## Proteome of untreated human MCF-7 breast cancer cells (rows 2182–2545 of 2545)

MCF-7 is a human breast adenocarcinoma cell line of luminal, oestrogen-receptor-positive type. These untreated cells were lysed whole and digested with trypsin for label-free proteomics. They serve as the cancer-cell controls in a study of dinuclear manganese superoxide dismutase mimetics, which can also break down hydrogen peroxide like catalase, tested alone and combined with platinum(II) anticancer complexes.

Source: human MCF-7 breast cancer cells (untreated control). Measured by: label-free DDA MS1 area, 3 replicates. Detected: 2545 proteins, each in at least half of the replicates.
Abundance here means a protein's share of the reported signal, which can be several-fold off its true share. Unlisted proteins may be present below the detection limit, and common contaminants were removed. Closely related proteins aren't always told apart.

{"symbol": "NT5C2", "share (ppm)": 24, "found_in": "3/3"}
{"symbol": "UTP6", "share (ppm)": 24, "found_in": "3/3"}
{"symbol": "CTBP1", "share (ppm)": 24, "found_in": "3/3"}
{"symbol": "THOC3", "share (ppm)": 24, "found_in": "3/3"}
{"symbol": "NDUFS6", "share (ppm)": 24, "found_in": "3/3"}
{"symbol": "MRPL2", "share (ppm)": 24, "found_in": "3/3"}
{"symbol": "RAP1GDS1", "share (ppm)": 24, "found_in": "3/3"}
{"symbol": "DYNC1LI1", "share (ppm)": 24, "found_in": "2/3"}
{"symbol": "NCKAP1", "share (ppm)": 24, "found_in": "3/3"}
{"symbol": "RAB3GAP1", "share (ppm)": 24, "found_in": "3/3"}
{"symbol": "RELA", "share (ppm)": 24, "found_in": "3/3"}
{"symbol": "DARS2", "share (ppm)": 24, "found_in": "3/3"}
{"symbol": "NAA15", "share (ppm)": 24, "found_in": "3/3"}
{"symbol": "NTMT1", "share (ppm)": 24, "found_in": "3/3"}
{"symbol": "ITGB5", "share (ppm)": 24, "found_in": "3/3"}
{"symbol": "XPNPEP1", "share (ppm)": 24, "found_in": "2/3"}
{"symbol": "IMPDH1", "share (ppm)": 24, "found_in": "2/3"}
{"symbol": "LAMB1", "share (ppm)": 24, "found_in": "3/3"}
{"symbol": "EHD1", "share (ppm)": 24, "found_in": "3/3"}
{"symbol": "NHLRC2", "share (ppm)": 23, "found_in": "3/3"}
{"symbol": "AK6", "share (ppm)": 23, "found_in": "3/3"}
{"symbol": "L2HGDH", "share (ppm)": 23, "found_in": "3/3"}
{"symbol": "HSPA2", "share (ppm)": 23, "found_in": "3/3"}
{"symbol": "GEMIN5", "share (ppm)": 23, "found_in": "3/3"}
{"symbol": "ARFGAP1", "share (ppm)": 23, "found_in": "3/3"}
{"symbol": "TMUB1", "share (ppm)": 23, "found_in": "3/3"}
{"symbol": "MAGED2", "share (ppm)": 23, "found_in": "3/3"}
{"symbol": "HID1", "share (ppm)": 23, "found_in": "3/3"}
{"symbol": "PTPN1", "share (ppm)": 23, "found_in": "3/3"}
{"symbol": "NUP85", "share (ppm)": 23, "found_in": "3/3"}
{"symbol": "SOAT1", "share (ppm)": 23, "found_in": "3/3"}
{"symbol": "UBA5", "share (ppm)": 23, "found_in": "3/3"}
{"symbol": "NUBP1", "share (ppm)": 23, "found_in": "3/3"}
{"symbol": "MYH1", "share (ppm)": 23, "found_in": "3/3"}
{"symbol": "ALAD", "share (ppm)": 22, "found_in": "3/3"}
{"symbol": "GATAD2B", "share (ppm)": 22, "found_in": "3/3"}
{"symbol": "SNX6", "share (ppm)": 22, "found_in": "3/3"}
{"symbol": "FKBP15", "share (ppm)": 22, "found_in": "3/3"}
{"symbol": "AKR1A1", "share (ppm)": 22, "found_in": "3/3"}
{"symbol": "DNAJC7", "share (ppm)": 22, "found_in": "2/3"}
{"symbol": "TSG101", "share (ppm)": 22, "found_in": "3/3"}
{"symbol": "HPR", "share (ppm)": 22, "found_in": "3/3"}
{"symbol": "ZRANB2", "share (ppm)": 22, "found_in": "3/3"}
{"symbol": "ATP6V1D", "share (ppm)": 22, "found_in": "2/3"}
{"symbol": "PLS1", "share (ppm)": 22, "found_in": "3/3"}
{"symbol": "SDF2", "share (ppm)": 22, "found_in": "3/3"}
{"symbol": "RAD23A", "share (ppm)": 22, "found_in": "3/3"}
{"symbol": "USP9X", "share (ppm)": 22, "found_in": "3/3"}
{"symbol": "PYM1", "share (ppm)": 22, "found_in": "2/3"}
{"symbol": "MLF2", "share (ppm)": 22, "found_in": "3/3"}
{"symbol": "XAB2", "share (ppm)": 22, "found_in": "3/3"}
{"symbol": "THOC5", "share (ppm)": 22, "found_in": "3/3"}
{"symbol": "AARS2", "share (ppm)": 22, "found_in": "3/3"}
{"symbol": "TMT1A", "share (ppm)": 22, "found_in": "3/3"}
{"symbol": "EML3", "share (ppm)": 22, "found_in": "3/3"}
{"symbol": "COPS5", "share (ppm)": 22, "found_in": "2/3"}
{"symbol": "CYFIP1", "share (ppm)": 22, "found_in": "3/3"}
{"symbol": "ALDH4A1", "share (ppm)": 21, "found_in": "3/3"}
{"symbol": "PRCC", "share (ppm)": 21, "found_in": "2/3"}
{"symbol": "MRE11", "share (ppm)": 21, "found_in": "3/3"}
{"symbol": "MRI1", "share (ppm)": 21, "found_in": "2/3"}
{"symbol": "CDC42EP4", "share (ppm)": 21, "found_in": "3/3"}
{"symbol": "NDRG3", "share (ppm)": 21, "found_in": "3/3"}
{"symbol": "MRPL46", "share (ppm)": 21, "found_in": "3/3"}
{"symbol": "BOLA1", "share (ppm)": 21, "found_in": "2/3"}
{"symbol": "MAT2B", "share (ppm)": 21, "found_in": "3/3"}
{"symbol": "MRPL14", "share (ppm)": 21, "found_in": "3/3"}
{"symbol": "PRPSAP1", "share (ppm)": 21, "found_in": "3/3"}
{"symbol": "SRPK1", "share (ppm)": 21, "found_in": "3/3"}
{"symbol": "PGM1", "share (ppm)": 21, "found_in": "2/3"}
{"symbol": "MAP2K2", "share (ppm)": 21, "found_in": "2/3"}
{"symbol": "SEC23B", "share (ppm)": 21, "found_in": "3/3"}
{"symbol": "PNPT1", "share (ppm)": 21, "found_in": "3/3"}
{"symbol": "EGFR", "share (ppm)": 21, "found_in": "3/3"}
{"symbol": "ABLIM3", "share (ppm)": 21, "found_in": "2/3"}
{"symbol": "CAMK2D", "share (ppm)": 21, "found_in": "3/3"}
{"symbol": "PRPF3", "share (ppm)": 21, "found_in": "3/3"}
{"symbol": "SNX27", "share (ppm)": 20, "found_in": "3/3"}
{"symbol": "BLMH", "share (ppm)": 20, "found_in": "3/3"}
{"symbol": "RBX1", "share (ppm)": 20, "found_in": "3/3"}
{"symbol": "PLAA", "share (ppm)": 20, "found_in": "3/3"}
{"symbol": "MRPS27", "share (ppm)": 20, "found_in": "3/3"}
{"symbol": "SLC12A2", "share (ppm)": 20, "found_in": "3/3"}
{"symbol": "PTPN6", "share (ppm)": 20, "found_in": "3/3"}
{"symbol": "FERMT2", "share (ppm)": 20, "found_in": "3/3"}
{"symbol": "ARFIP2", "share (ppm)": 20, "found_in": "2/3"}
{"symbol": "AUTS2", "share (ppm)": 20, "found_in": "3/3"}
{"symbol": "TOLLIP", "share (ppm)": 20, "found_in": "3/3"}
{"symbol": "DEGS1", "share (ppm)": 20, "found_in": "3/3"}
{"symbol": "CNPY3", "share (ppm)": 20, "found_in": "3/3"}
{"symbol": "PPP4R3A", "share (ppm)": 20, "found_in": "3/3"}
{"symbol": "XPO5", "share (ppm)": 20, "found_in": "3/3"}
{"symbol": "MMAB", "share (ppm)": 20, "found_in": "3/3"}
{"symbol": "ELAPOR1", "share (ppm)": 19, "found_in": "3/3"}
{"symbol": "SREK1", "share (ppm)": 19, "found_in": "3/3"}
{"symbol": "ZW10", "share (ppm)": 19, "found_in": "3/3"}
{"symbol": "RBM12B", "share (ppm)": 19, "found_in": "3/3"}
{"symbol": "CEP170", "share (ppm)": 19, "found_in": "3/3"}
{"symbol": "HPDL", "share (ppm)": 19, "found_in": "2/3"}
{"symbol": "MYH11", "share (ppm)": 19, "found_in": "3/3"}
{"symbol": "KIF24", "share (ppm)": 19, "found_in": "3/3"}
{"symbol": "EPS15L1", "share (ppm)": 19, "found_in": "3/3"}
{"symbol": "STX6", "share (ppm)": 19, "found_in": "3/3"}
{"symbol": "USP15", "share (ppm)": 19, "found_in": "3/3"}
{"symbol": "RECQL", "share (ppm)": 19, "found_in": "3/3"}
{"symbol": "NCBP2", "share (ppm)": 19, "found_in": "3/3"}
{"symbol": "ETHE1", "share (ppm)": 19, "found_in": "3/3"}
{"symbol": "ENO3", "share (ppm)": 19, "found_in": "3/3"}
{"symbol": "SLC35A4", "share (ppm)": 19, "found_in": "3/3"}
{"symbol": "SLC35E1", "share (ppm)": 19, "found_in": "3/3"}
{"symbol": "NCAPH", "share (ppm)": 19, "found_in": "3/3"}
{"symbol": "PAFAH1B1", "share (ppm)": 19, "found_in": "2/3"}
{"symbol": "LANCL1", "share (ppm)": 19, "found_in": "2/3"}
{"symbol": "EEA1", "share (ppm)": 19, "found_in": "3/3"}
{"symbol": "ADA", "share (ppm)": 18, "found_in": "3/3"}
{"symbol": "GPX4", "share (ppm)": 18, "found_in": "3/3"}
{"symbol": "ASMTL", "share (ppm)": 18, "found_in": "3/3"}
{"symbol": "GPHN", "share (ppm)": 18, "found_in": "2/3"}
{"symbol": "SLC16A1", "share (ppm)": 18, "found_in": "3/3"}
{"symbol": "SARS2", "share (ppm)": 18, "found_in": "3/3"}
{"symbol": "RMDN3", "share (ppm)": 18, "found_in": "3/3"}
{"symbol": "SRP19", "share (ppm)": 18, "found_in": "2/3"}
{"symbol": "DDX19A", "share (ppm)": 18, "found_in": "3/3"}
{"symbol": "GCLM", "share (ppm)": 18, "found_in": "3/3"}
{"symbol": "THUMPD3", "share (ppm)": 18, "found_in": "3/3"}
{"symbol": "HDDC2", "share (ppm)": 18, "found_in": "3/3"}
{"symbol": "QKI", "share (ppm)": 18, "found_in": "3/3"}
{"symbol": "HAT1", "share (ppm)": 18, "found_in": "3/3"}
{"symbol": "TPP2", "share (ppm)": 18, "found_in": "3/3"}
{"symbol": "PARN", "share (ppm)": 18, "found_in": "3/3"}
{"symbol": "PTK2B", "share (ppm)": 18, "found_in": "3/3"}
{"symbol": "CPOX", "share (ppm)": 18, "found_in": "3/3"}
{"symbol": "PDXDC1", "share (ppm)": 18, "found_in": "3/3"}
{"symbol": "COPS3", "share (ppm)": 18, "found_in": "3/3"}
{"symbol": "GCDH", "share (ppm)": 18, "found_in": "3/3"}
{"symbol": "DNAJC10", "share (ppm)": 18, "found_in": "3/3"}
{"symbol": "DSC2", "share (ppm)": 18, "found_in": "3/3"}
{"symbol": "PDZD11", "share (ppm)": 18, "found_in": "3/3"}
{"symbol": "ZC3HC1", "share (ppm)": 18, "found_in": "3/3"}
{"symbol": "NAPG", "share (ppm)": 18, "found_in": "3/3"}
{"symbol": "ATL2", "share (ppm)": 18, "found_in": "3/3"}
{"symbol": "ADPGK", "share (ppm)": 18, "found_in": "3/3"}
{"symbol": "HLA-A", "share (ppm)": 17, "found_in": "3/3"}
{"symbol": "IAH1", "share (ppm)": 17, "found_in": "2/3"}
{"symbol": "CNNM4", "share (ppm)": 17, "found_in": "3/3"}
{"symbol": "VPS13D", "share (ppm)": 17, "found_in": "2/3"}
{"symbol": "PRKAA1", "share (ppm)": 17, "found_in": "3/3"}
{"symbol": "VAMP3", "share (ppm)": 17, "found_in": "3/3"}
{"symbol": "SURF1", "share (ppm)": 17, "found_in": "3/3"}
{"symbol": "PSPH", "share (ppm)": 17, "found_in": "3/3"}
{"symbol": "YKT6", "share (ppm)": 17, "found_in": "3/3"}
{"symbol": "DNAJC2", "share (ppm)": 17, "found_in": "3/3"}
{"symbol": "SETD3", "share (ppm)": 17, "found_in": "3/3"}
{"symbol": "COPS2", "share (ppm)": 17, "found_in": "3/3"}
{"symbol": "MYH10", "share (ppm)": 16, "found_in": "3/3"}
{"symbol": "EXOSC10", "share (ppm)": 16, "found_in": "3/3"}
{"symbol": "SMARCB1", "share (ppm)": 16, "found_in": "3/3"}
{"symbol": "PDHX", "share (ppm)": 16, "found_in": "3/3"}
{"symbol": "ACO1", "share (ppm)": 16, "found_in": "3/3"}
{"symbol": "CA2", "share (ppm)": 16, "found_in": "2/3"}
{"symbol": "FOXK1", "share (ppm)": 16, "found_in": "3/3"}
{"symbol": "EFL1", "share (ppm)": 16, "found_in": "3/3"}
{"symbol": "PYGM", "share (ppm)": 16, "found_in": "3/3"}
{"symbol": "IRF2BPL", "share (ppm)": 16, "found_in": "2/3"}
{"symbol": "CBFB", "share (ppm)": 16, "found_in": "2/3"}
{"symbol": "SPTLC2", "share (ppm)": 16, "found_in": "3/3"}
{"symbol": "TRIM16", "share (ppm)": 16, "found_in": "3/3"}
{"symbol": "ME2", "share (ppm)": 16, "found_in": "3/3"}
{"symbol": "CUL4B", "share (ppm)": 16, "found_in": "3/3"}
{"symbol": "ACTR10", "share (ppm)": 16, "found_in": "3/3"}
{"symbol": "SDSL", "share (ppm)": 16, "found_in": "2/3"}
{"symbol": "PNO1", "share (ppm)": 16, "found_in": "3/3"}
{"symbol": "PUS7", "share (ppm)": 16, "found_in": "3/3"}
{"symbol": "MCMBP", "share (ppm)": 16, "found_in": "3/3"}
{"symbol": "SARG", "share (ppm)": 16, "found_in": "3/3"}
{"symbol": "PPCS", "share (ppm)": 16, "found_in": "3/3"}
{"symbol": "TFF3", "share (ppm)": 16, "found_in": "3/3"}
{"symbol": "CDK5RAP3", "share (ppm)": 15, "found_in": "3/3"}
{"symbol": "SAR1A", "share (ppm)": 15, "found_in": "3/3"}
{"symbol": "TXNRD2", "share (ppm)": 15, "found_in": "3/3"}
{"symbol": "RTF2", "share (ppm)": 15, "found_in": "3/3"}
{"symbol": "CREB1", "share (ppm)": 15, "found_in": "3/3"}
{"symbol": "GDPD3", "share (ppm)": 15, "found_in": "3/3"}
{"symbol": "BAG2", "share (ppm)": 15, "found_in": "3/3"}
{"symbol": "TAPBP", "share (ppm)": 15, "found_in": "3/3"}
{"symbol": "TP53BP1", "share (ppm)": 15, "found_in": "2/3"}
{"symbol": "DCAF7", "share (ppm)": 15, "found_in": "3/3"}
{"symbol": "ACAP2", "share (ppm)": 15, "found_in": "3/3"}
{"symbol": "SCPEP1", "share (ppm)": 15, "found_in": "3/3"}
{"symbol": "KPNA6", "share (ppm)": 15, "found_in": "3/3"}
{"symbol": "UFL1", "share (ppm)": 15, "found_in": "3/3"}
{"symbol": "POLR2H", "share (ppm)": 15, "found_in": "3/3"}
{"symbol": "LSM14A", "share (ppm)": 15, "found_in": "2/3"}
{"symbol": "KLC2", "share (ppm)": 14, "found_in": "3/3"}
{"symbol": "CHRAC1", "share (ppm)": 14, "found_in": "2/3"}
{"symbol": "YARS2", "share (ppm)": 14, "found_in": "2/3"}
{"symbol": "BCAS1", "share (ppm)": 14, "found_in": "3/3"}
{"symbol": "UBR5", "share (ppm)": 14, "found_in": "3/3"}
{"symbol": "VTI1B", "share (ppm)": 14, "found_in": "3/3"}
{"symbol": "BCKDHA", "share (ppm)": 14, "found_in": "2/3"}
{"symbol": "SNCA", "share (ppm)": 14, "found_in": "3/3"}
{"symbol": "EIF2B5", "share (ppm)": 14, "found_in": "2/3"}
{"symbol": "CIAO2B", "share (ppm)": 14, "found_in": "3/3"}
{"symbol": "PRKCD", "share (ppm)": 14, "found_in": "3/3"}
{"symbol": "MICOS13", "share (ppm)": 14, "found_in": "3/3"}
{"symbol": "OGT", "share (ppm)": 14, "found_in": "3/3"}
{"symbol": "MRPS25", "share (ppm)": 14, "found_in": "3/3"}
{"symbol": "AP3D1", "share (ppm)": 14, "found_in": "3/3"}
{"symbol": "ACACA", "share (ppm)": 14, "found_in": "3/3"}
{"symbol": "MAP1B", "share (ppm)": 14, "found_in": "2/3"}
{"symbol": "NOMO1", "share (ppm)": 13, "found_in": "3/3"}
{"symbol": "FKBP9", "share (ppm)": 13, "found_in": "3/3"}
{"symbol": "BLOC1S2", "share (ppm)": 13, "found_in": "3/3"}
{"symbol": "NSA2", "share (ppm)": 13, "found_in": "3/3"}
{"symbol": "VPS4B", "share (ppm)": 13, "found_in": "2/3"}
{"symbol": "ASH2L", "share (ppm)": 13, "found_in": "3/3"}
{"symbol": "SMAP1", "share (ppm)": 13, "found_in": "3/3"}
{"symbol": "ACTR1B", "share (ppm)": 13, "found_in": "3/3"}
{"symbol": "OCLN", "share (ppm)": 13, "found_in": "3/3"}
{"symbol": "RPL22L1", "share (ppm)": 13, "found_in": "3/3"}
{"symbol": "CSNK2A2", "share (ppm)": 13, "found_in": "3/3"}
{"symbol": "STAM2", "share (ppm)": 13, "found_in": "3/3"}
{"symbol": "ACTBL2", "share (ppm)": 13, "found_in": "3/3"}
{"symbol": "EIF2B4", "share (ppm)": 13, "found_in": "3/3"}
{"symbol": "CHMP1B", "share (ppm)": 13, "found_in": "3/3"}
{"symbol": "CIAO1", "share (ppm)": 13, "found_in": "3/3"}
{"symbol": "MAN2B1", "share (ppm)": 12, "found_in": "3/3"}
{"symbol": "TFAP2C", "share (ppm)": 12, "found_in": "3/3"}
{"symbol": "POLR1D", "share (ppm)": 12, "found_in": "3/3"}
{"symbol": "YAP1", "share (ppm)": 12, "found_in": "2/3"}
{"symbol": "MISP", "share (ppm)": 12, "found_in": "2/3"}
{"symbol": "HIBCH", "share (ppm)": 12, "found_in": "2/3"}
{"symbol": "RTCA", "share (ppm)": 12, "found_in": "3/3"}
{"symbol": "ACADSB", "share (ppm)": 12, "found_in": "3/3"}
{"symbol": "DBR1", "share (ppm)": 12, "found_in": "3/3"}
{"symbol": "NKRF", "share (ppm)": 12, "found_in": "3/3"}
{"symbol": "MRPL55", "share (ppm)": 12, "found_in": "2/3"}
{"symbol": "MRPS26", "share (ppm)": 12, "found_in": "3/3"}
{"symbol": "ILK", "share (ppm)": 12, "found_in": "3/3"}
{"symbol": "PML", "share (ppm)": 12, "found_in": "3/3"}
{"symbol": "ENAH", "share (ppm)": 12, "found_in": "2/3"}
{"symbol": "NEBL", "share (ppm)": 12, "found_in": "2/3"}
{"symbol": "SUPV3L1", "share (ppm)": 11, "found_in": "2/3"}
{"symbol": "H2AX", "share (ppm)": 11, "found_in": "3/3"}
{"symbol": "DES", "share (ppm)": 11, "found_in": "3/3"}
{"symbol": "HAGH", "share (ppm)": 11, "found_in": "2/3"}
{"symbol": "TIPRL", "share (ppm)": 11, "found_in": "3/3"}
{"symbol": "MBD2", "share (ppm)": 11, "found_in": "3/3"}
{"symbol": "COPS7A", "share (ppm)": 11, "found_in": "2/3"}
{"symbol": "CPSF1", "share (ppm)": 11, "found_in": "3/3"}
{"symbol": "RAP2C", "share (ppm)": 11, "found_in": "3/3"}
{"symbol": "RABGGTB", "share (ppm)": 11, "found_in": "3/3"}
{"symbol": "KPNA3", "share (ppm)": 11, "found_in": "3/3"}
{"symbol": "PTK7", "share (ppm)": 11, "found_in": "3/3"}
{"symbol": "PRKAR2B", "share (ppm)": 11, "found_in": "3/3"}
{"symbol": "TWF2", "share (ppm)": 11, "found_in": "2/3"}
{"symbol": "MRPL54", "share (ppm)": 11, "found_in": "3/3"}
{"symbol": "DNAJB6", "share (ppm)": 11, "found_in": "3/3"}
{"symbol": "LRATD2", "share (ppm)": 11, "found_in": "3/3"}
{"symbol": "TMED4", "share (ppm)": 11, "found_in": "3/3"}
{"symbol": "PTK2", "share (ppm)": 11, "found_in": "2/3"}
{"symbol": "DUSP3", "share (ppm)": 11, "found_in": "3/3"}
{"symbol": "BROX", "share (ppm)": 11, "found_in": "2/3"}
{"symbol": "TCEAL3", "share (ppm)": 10, "found_in": "2/3"}
{"symbol": "PGM3", "share (ppm)": 10, "found_in": "2/3"}
{"symbol": "KPNA1", "share (ppm)": 10, "found_in": "3/3"}
{"symbol": "NOL10", "share (ppm)": 10, "found_in": "3/3"}
{"symbol": "MPG", "share (ppm)": 10, "found_in": "3/3"}
{"symbol": "DR1", "share (ppm)": 10, "found_in": "3/3"}
{"symbol": "SLC16A3", "share (ppm)": 10, "found_in": "2/3"}
{"symbol": "TMX3", "share (ppm)": 10, "found_in": "3/3"}
{"symbol": "ZNF185", "share (ppm)": 10, "found_in": "2/3"}
{"symbol": "XRCC1", "share (ppm)": 10, "found_in": "2/3"}
{"symbol": "ATP4A", "share (ppm)": 9.9, "found_in": "3/3"}
{"symbol": "EIF2B1", "share (ppm)": 9.9, "found_in": "2/3"}
{"symbol": "AKR1C3", "share (ppm)": 9.9, "found_in": "3/3"}
{"symbol": "PPM1F", "share (ppm)": 9.8, "found_in": "3/3"}
{"symbol": "SAR1B", "share (ppm)": 9.7, "found_in": "3/3"}
{"symbol": "DCTD", "share (ppm)": 9.7, "found_in": "3/3"}
{"symbol": "TK1", "share (ppm)": 9.6, "found_in": "2/3"}
{"symbol": "GOLGB1", "share (ppm)": 9.5, "found_in": "3/3"}
{"symbol": "CPSF2", "share (ppm)": 9.3, "found_in": "2/3"}
{"symbol": "TSNAX", "share (ppm)": 9.3, "found_in": "3/3"}
{"symbol": "CMTR1", "share (ppm)": 9.3, "found_in": "3/3"}
{"symbol": "UBR7", "share (ppm)": 9.3, "found_in": "3/3"}
{"symbol": "NAA25", "share (ppm)": 9.2, "found_in": "2/3"}
{"symbol": "MMUT", "share (ppm)": 9.2, "found_in": "3/3"}
{"symbol": "PPP2R1B", "share (ppm)": 9.2, "found_in": "3/3"}
{"symbol": "CRELD2", "share (ppm)": 9.1, "found_in": "3/3"}
{"symbol": "UHRF1", "share (ppm)": 9, "found_in": "2/3"}
{"symbol": "SHMT1", "share (ppm)": 9, "found_in": "3/3"}
{"symbol": "NUFIP2", "share (ppm)": 9, "found_in": "3/3"}
{"symbol": "RPRD1A", "share (ppm)": 8.9, "found_in": "3/3"}
{"symbol": "S100A4", "share (ppm)": 8.9, "found_in": "3/3"}
{"symbol": "RUSF1", "share (ppm)": 8.9, "found_in": "2/3"}
{"symbol": "DNAJB2", "share (ppm)": 8.8, "found_in": "3/3"}
{"symbol": "ATP6V1H", "share (ppm)": 8.8, "found_in": "3/3"}
{"symbol": "CHERP", "share (ppm)": 8.7, "found_in": "3/3"}
{"symbol": "POLR1G", "share (ppm)": 8.6, "found_in": "3/3"}
{"symbol": "ECHDC1", "share (ppm)": 8.6, "found_in": "3/3"}
{"symbol": "NGDN", "share (ppm)": 8.5, "found_in": "3/3"}
{"symbol": "HACD2", "share (ppm)": 8.4, "found_in": "3/3"}
{"symbol": "SERPINB8", "share (ppm)": 8.4, "found_in": "3/3"}
{"symbol": "KYAT3", "share (ppm)": 8.3, "found_in": "3/3"}
{"symbol": "ASXL3", "share (ppm)": 8.3, "found_in": "3/3"}
{"symbol": "HSPBP1", "share (ppm)": 8.3, "found_in": "2/3"}
{"symbol": "ITPK1", "share (ppm)": 8.2, "found_in": "2/3"}
{"symbol": "LNPK", "share (ppm)": 8.2, "found_in": "2/3"}
{"symbol": "TUBA4A", "share (ppm)": 7.8, "found_in": "2/3"}
{"symbol": "GNA11", "share (ppm)": 7.8, "found_in": "3/3"}
{"symbol": "UBE2D3", "share (ppm)": 7.8, "found_in": "2/3"}
{"symbol": "BAIAP2L1", "share (ppm)": 7.7, "found_in": "2/3"}
{"symbol": "CTCF", "share (ppm)": 7.6, "found_in": "3/3"}
{"symbol": "NRDC", "share (ppm)": 7.5, "found_in": "2/3"}
{"symbol": "PITPNA", "share (ppm)": 7.5, "found_in": "3/3"}
{"symbol": "ABCF3", "share (ppm)": 7.4, "found_in": "3/3"}
{"symbol": "DPP7", "share (ppm)": 7.4, "found_in": "3/3"}
{"symbol": "ATXN10", "share (ppm)": 7.2, "found_in": "2/3"}
{"symbol": "NOM1", "share (ppm)": 7.2, "found_in": "3/3"}
{"symbol": "FAR1", "share (ppm)": 7.2, "found_in": "2/3"}
{"symbol": "SRSF4", "share (ppm)": 7.2, "found_in": "3/3"}
{"symbol": "SUMO3", "share (ppm)": 7.2, "found_in": "3/3"}
{"symbol": "FAM177A1", "share (ppm)": 7.1, "found_in": "3/3"}
{"symbol": "GSPT2", "share (ppm)": 7.1, "found_in": "3/3"}
{"symbol": "BAIAP2", "share (ppm)": 7.1, "found_in": "2/3"}
{"symbol": "SLC7A2", "share (ppm)": 7, "found_in": "3/3"}
{"symbol": "LSS", "share (ppm)": 7, "found_in": "3/3"}
{"symbol": "IGSF3", "share (ppm)": 6.8, "found_in": "3/3"}
{"symbol": "SNAP23", "share (ppm)": 6.7, "found_in": "3/3"}
{"symbol": "CUL4A", "share (ppm)": 6.6, "found_in": "2/3"}
{"symbol": "RRAS2", "share (ppm)": 6.5, "found_in": "3/3"}
{"symbol": "CMBL", "share (ppm)": 6.4, "found_in": "2/3"}
{"symbol": "ABHD10", "share (ppm)": 6.3, "found_in": "2/3"}
{"symbol": "DERA", "share (ppm)": 6.3, "found_in": "2/3"}
{"symbol": "PLXNB2", "share (ppm)": 6.2, "found_in": "2/3"}
{"symbol": "LRP1", "share (ppm)": 6.2, "found_in": "3/3"}
{"symbol": "OGA", "share (ppm)": 6.1, "found_in": "2/3"}
{"symbol": "EIF2D", "share (ppm)": 5.8, "found_in": "2/3"}
{"symbol": "AP3S1", "share (ppm)": 5.7, "found_in": "3/3"}
{"symbol": "STX12", "share (ppm)": 5.6, "found_in": "3/3"}
{"symbol": "RBMXL3", "share (ppm)": 5.4, "found_in": "3/3"}
{"symbol": "TARS3", "share (ppm)": 5.1, "found_in": "2/3"}
{"symbol": "SZT2", "share (ppm)": 5.1, "found_in": "2/3"}
{"symbol": "ROCK2", "share (ppm)": 5, "found_in": "2/3"}
{"symbol": "FUNDC2", "share (ppm)": 4.9, "found_in": "2/3"}
{"symbol": "HRAS", "share (ppm)": 4.8, "found_in": "2/3"}
{"symbol": "COQ9", "share (ppm)": 4.8, "found_in": "2/3"}
{"symbol": "TBCC", "share (ppm)": 4.5, "found_in": "2/3"}
{"symbol": "CLCC1", "share (ppm)": 4.5, "found_in": "2/3"}
{"symbol": "HCFC2", "share (ppm)": 4.4, "found_in": "2/3"}
{"symbol": "EIF4E2", "share (ppm)": 4.4, "found_in": "2/3"}
{"symbol": "PPP1R8", "share (ppm)": 4.3, "found_in": "2/3"}
{"symbol": "RHOT1", "share (ppm)": 4.3, "found_in": "2/3"}
{"symbol": "DDX19B", "share (ppm)": 4.3, "found_in": "2/3"}
{"symbol": "ATP2A1", "share (ppm)": 4.2, "found_in": "3/3"}
{"symbol": "OTUD5", "share (ppm)": 4.2, "found_in": "2/3"}
{"symbol": "COMMD3", "share (ppm)": 4.1, "found_in": "3/3"}
{"symbol": "CSTF2T", "share (ppm)": 4, "found_in": "2/3"}
{"symbol": "GOLGA2", "share (ppm)": 4, "found_in": "3/3"}
{"symbol": "CCDC59", "share (ppm)": 3.8, "found_in": "3/3"}
{"symbol": "IQGAP3", "share (ppm)": 3, "found_in": "2/3"}
{"symbol": "STK10", "share (ppm)": 2.9, "found_in": "2/3"}
{"symbol": "BCS1L", "share (ppm)": 2.7, "found_in": "2/3"}
{"symbol": "YY1", "share (ppm)": 2.2, "found_in": "2/3"}